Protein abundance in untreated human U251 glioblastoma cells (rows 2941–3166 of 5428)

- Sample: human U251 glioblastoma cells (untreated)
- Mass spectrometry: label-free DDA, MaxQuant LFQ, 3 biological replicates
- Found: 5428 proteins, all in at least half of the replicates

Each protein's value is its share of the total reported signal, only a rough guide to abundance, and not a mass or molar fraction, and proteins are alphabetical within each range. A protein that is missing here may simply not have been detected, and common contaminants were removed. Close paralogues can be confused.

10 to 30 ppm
gene	name
AAAS	Aladin
AAK1	AP2-associated protein kinase 1
ABI2	Abl interactor 2
ABRACL	Costars family protein ABRACL
ACBD5	Acyl-CoA-binding domain-containing protein 5
ACSF2	Medium-chain acyl-CoA ligase ACSF2, mitochondrial
ACY1	Aminoacylase-1
AGRN	Agrin
AKAP8	A-kinase anchor protein 8
AKT3	RAC-gamma serine/threonine-protein kinase
ARAF	Serine/threonine-protein kinase A-Raf
ARHGAP5	Rho GTPase-activating protein 5
ARSB	Arylsulfatase B
ASF1A	Histone chaperone ASF1A
ASPSCR1	Tether containing UBX domain for GLUT4
ATAD2	ATPase family AAA domain-containing protein 2
ATL2	Atlastin-2
ATP6V0C	V-type proton ATPase 16 kDa proteolipid subunit c
BAIAP2	BAR/IMD domain-containing adapter protein 2
BNIP3	BCL2/adenovirus E1B 19 kDa protein-interacting protein 3
BRD2	Bromodomain-containing protein 2
CAPN5	Calpain-5
CARMIL1	F-actin-uncapping protein LRRC16A
CC2D1B	Coiled-coil and C2 domain-containing protein 1B
CD2BP2	CD2 antigen cytoplasmic tail-binding protein 2
CEP43	Centrosomal protein 43
CGGBP1	CGG triplet repeat-binding protein 1
CHD3	Chromodomain-helicase-DNA-binding protein 3
CHLSN	Protein cholesin
CHMP5	Charged multivesicular body protein 5
CISD1	CDGSH iron-sulfur domain-containing protein 1
CMBL	Carboxymethylenebutenolidase homolog
CNTNAP1	Contactin-associated protein 1
COL5A2	Collagen alpha-2(V) chain
COMMD2	COMM domain-containing protein 2
COX7A2L	Cytochrome c oxidase subunit 7A2-like, mitochondrial
CTDP1	RNA polymerase II subunit A C-terminal domain phosphatase
CTPS2	CTP synthase 2
CTSH	Pro-cathepsin H
CYP51A1	Lanosterol 14-alpha demethylase
DCAKD	Dephospho-CoA kinase domain-containing protein
DCTN6	Dynactin subunit 6
DDX41	Probable ATP-dependent RNA helicase DDX41
DHRS11	Dehydrogenase/reductase SDR family member 11
DHRS7B	Dehydrogenase/reductase SDR family member 7B
DHX38	Pre-mRNA-splicing factor ATP-dependent RNA helicase PRP16
DNAJB4	DnaJ homolog subfamily B member 4
DPYD	Dihydropyrimidine dehydrogenase [NADP(+)]
DUS3L	tRNA-dihydrouridine(47) synthase [NAD(P)(+)]-like
ELOVL1	Very long chain fatty acid elongase 1
EMC8	ER membrane protein complex subunit 8
ERAL1	GTPase Era, mitochondrial
ERAP2	Endoplasmic reticulum aminopeptidase 2
ERGIC3	Endoplasmic reticulum-Golgi intermediate compartment protein 3
ERLEC1	Endoplasmic reticulum lectin 1
FBXO22	F-box only protein 22
FDFT1	Squalene synthase
FIP1L1	
FLAD1	FAD synthase
FRMD5	FERM domain-containing protein 5
FTL	Ferritin light chain
FYCO1	FYVE and coiled-coil domain-containing protein 1
GAMT	Guanidinoacetate N-methyltransferase
GATAD2B	Transcriptional repressor p66-beta
GCFC2	Intron Large complex component GCFC2
GHITM	Growth hormone-inducible transmembrane protein
GLRX	Glutaredoxin-1
GMDS	GDP-mannose 4,6 dehydratase
GOLGA1	Golgin subfamily A member 1
GOSR1	Golgi SNAP receptor complex member 1
GPKOW	G-patch domain and KOW motifs-containing protein
GSK3A	Glycogen synthase kinase-3 alpha
GSTM1	Glutathione S-transferase Mu 1
GTF3C5	General transcription factor 3C polypeptide 5
GTPBP1	GTP-binding protein 1
HAUS6	HAUS augmin-like complex subunit 6
HDGFL3	Hepatoma-derived growth factor-related protein 3
HMOX2	Heme oxygenase 2
HNMT	Histamine N-methyltransferase
HOMER3	Homer protein homolog 3
HTRA2	Serine protease HTRA2, mitochondrial
HYPK	Huntingtin-interacting protein K
IAH1	Isoamyl acetate-hydrolyzing esterase 1 homolog
IFIT1	Antiviral innate immune response effector IFIT1
IPO8	Importin-8
ISOC2	Isochorismatase domain-containing protein 2
ITGA5	Integrin alpha-5
KATNB1	Katanin p80 WD40 repeat-containing subunit B1
KIF1C	Kinesin-like protein KIF1C
KIF20A	Kinesin-like protein KIF20A
KIF2C	Kinesin-like protein KIF2C
KIF3A	Kinesin-like protein KIF3A
KLC4	Kinesin light chain 4
LAMB2	Laminin subunit beta-2
LARP4	La-related protein 4
LARP4B	La-related protein 4B
LDLR	Low-density lipoprotein receptor
LOXL2	Lysyl oxidase homolog 2
LSM7	U6 snRNA-associated Sm-like protein LSm7
MAN1A2	Mannosyl-oligosaccharide 1,2-alpha-mannosidase IB
MED17	Mediator of RNA polymerase II transcription subunit 17
METTL13	eEF1A lysine and N-terminal methyltransferase
MFAP1	Microfibrillar-associated protein 1
MICOS13	MICOS complex subunit MIC13
MOCS2	Molybdopterin synthase catalytic subunit
MON2	Protein MON2 homolog
MPDU1	Mannose-P-dolichol utilization defect 1 protein
MRPL21	Large ribosomal subunit protein bL21m
MRPS31	Small ribosomal subunit protein mS31
MRPS5	Small ribosomal subunit protein uS5m
MSRA	Mitochondrial peptide methionine sulfoxide reductase
MXRA7	Matrix-remodeling-associated protein 7
MYD88	Myeloid differentiation primary response protein MyD88
NACC1	Nucleus accumbens-associated protein 1
NAGLU	Alpha-N-acetylglucosaminidase
NARS2	Asparaginyl-tRNA synthetase
NCK1	SH2/SH3 adapter protein NCK1
NCKIPSD	NCK-interacting protein with SH3 domain
NDUFAF2	NADH dehydrogenase [ubiquinone] 1 alpha subcomplex assembly factor 2
NDUFAF4	NADH dehydrogenase [ubiquinone] 1 alpha subcomplex assembly factor 4
NDUFB3	NADH dehydrogenase [ubiquinone] 1 beta subcomplex subunit 3
NDUFB7	NADH dehydrogenase [ubiquinone] 1 beta subcomplex subunit 7
NEDD8-MDP1	Magnesium-dependent phosphatase 1
NELFCD	Negative elongation factor C/D
NEMF	Ribosome quality control complex subunit NEMF
NEU1	Sialidase-1
NFS1	Cysteine desulfurase
NIPSNAP1	Protein NipSnap homolog 1
NIPSNAP3A	Protein NipSnap homolog 3A
NMD3	60S ribosomal export protein NMD3
NOB1	RNA-binding protein NOB1
NOP14	Nucleolar protein 14
NOSIP	Nitric oxide synthase-interacting protein
NSMAF	Protein FAN
OBSL1	Obscurin-like protein 1
PAF1	RNA polymerase II-associated factor 1 homolog
PATL1	Protein PAT1 homolog 1
PCK2	Phosphoenolpyruvate carboxykinase [GTP], mitochondrial
PHAX	Phosphorylated adapter RNA export protein
PIK3R1	Phosphatidylinositol 3-kinase regulatory subunit alpha
PLAU	Urokinase-type plasminogen activator
PLXNA1	Plexin-A1
POLA1	DNA polymerase alpha catalytic subunit
POLDIP3	Polymerase delta-interacting protein 3
PPM1A	Protein phosphatase 1A
PPP1R12C	Protein phosphatase 1 regulatory subunit 12C
PRIM1	DNA primase small subunit
PRKACB	cAMP-dependent protein kinase catalytic subunit beta
PRKAG2	5'-AMP-activated protein kinase subunit gamma-2
PRUNE2	Protein prune homolog 2
PSMB9	Proteasome subunit beta type-9
PTP4A2	Protein tyrosine phosphatase type IVA 2
PTPRF	Receptor-type tyrosine-protein phosphatase F
PWP1	Periodic tryptophan protein 1 homolog
PYCR3	Pyrroline-5-carboxylate reductase 3
QSOX2	Sulfhydryl oxidase 2
QTRT1	Queuine tRNA-ribosyltransferase catalytic subunit 1
RAB5B	Ras-related protein Rab-5B
RAB8B	Ras-related protein Rab-8B
RABGEF1	Rab5 GDP/GTP exchange factor
RBM26	RNA-binding protein 26
RBM27	RNA-binding protein 27
RDH10	Retinol dehydrogenase 10
RDH14	Retinol dehydrogenase 14
RGS10	Regulator of G-protein signaling 10
RNASEH2A	Ribonuclease H2 subunit A
RNF40	E3 ubiquitin-protein ligase BRE1B
ROMO1	Reactive oxygen species modulator 1
RPP30	Ribonuclease P protein subunit p30
RPTOR	Regulatory-associated protein of mTOR
RRM2B	Ribonucleoside-diphosphate reductase subunit M2 B
RRP1	Ribosomal RNA processing protein 1 homolog A
RSPRY1	RING finger and SPRY domain-containing protein 1
SARM1	NAD(+) hydrolase SARM1
SCAF4	SR-related and CTD-associated factor 4
SCO1	Protein SCO1 homolog, mitochondrial
SDAD1	Protein SDA1 homolog
SERPINB8	Serpin B8
SLC44A1	Choline transporter-like protein 1
SLC7A5	Large neutral amino acids transporter small subunit 1
SMNDC1	Survival of motor neuron-related-splicing factor 30
SPG21	Maspardin
SPPL2A	Signal peptide peptidase-like 2A
SRPK2	SRSF protein kinase 2
SRR	Serine racemase
SRXN1	Sulfiredoxin-1
SSR3	Translocon-associated protein subunit gamma
STAG1	Cohesin subunit SA-1
STK39	STE20/SPS1-related proline-alanine-rich protein kinase
STX16	Syntaxin-16
STX8	Syntaxin-8
SV2A	Synaptic vesicle glycoprotein 2A
SYNGR2	Synaptogyrin-2
TAB1	TGF-beta-activated kinase 1 and MAP3K7-binding protein 1
TARS2	Threonine--tRNA ligase, mitochondrial
TBC1D24	TBC1 domain family member 24
TFB1M	Dimethyladenosine transferase 1, mitochondrial
TFIP11	Tuftelin-interacting protein 11
TOM1	Target of Myb1 membrane trafficking protein
TPBG	Trophoblast glycoprotein
TRIM26	Tripartite motif-containing protein 26
TRIM32	E3 ubiquitin-protein ligase TRIM32
TRIP10	Cdc42-interacting protein 4
TRNT1	CCA tRNA nucleotidyltransferase 1, mitochondrial
TSPAN3	Tetraspanin-3
UBA5	Ubiquitin-like modifier-activating enzyme 5
UBA7	Ubiquitin-like modifier-activating enzyme 7
UBE2L6	Ubiquitin/ISG15-conjugating enzyme E2 L6
UBE2V2	Ubiquitin-conjugating enzyme E2 variant 2
UBFD1	Ubiquitin domain-containing protein UBFD1
UBQLN4	Ubiquilin-4
UPF3B	Regulator of nonsense transcripts 3B
USP19	Ubiquitin carboxyl-terminal hydrolase 19
UTP14A	U3 small nucleolar RNA-associated protein 14 homolog A
VIRMA	Protein virilizer homolog
VKORC1	Vitamin K epoxide reductase complex subunit 1
VKORC1L1	vitamin-K-epoxide reductase (warfarin-sensitive)
VPS13A	Intermembrane lipid transfer protein VPS13A
WARS2	Tryptophan--tRNA ligase, mitochondrial
WBP11	WW domain-binding protein 11
WDR55	WD repeat-containing protein 55
WDR91	WD repeat-containing protein 91
XAB2	Pre-mRNA-splicing factor SYF1
XRN1	5'-3' exoribonuclease 1
YAP1	Transcriptional coactivator YAP1
ZC3H18	Zinc finger CCCH domain-containing protein 18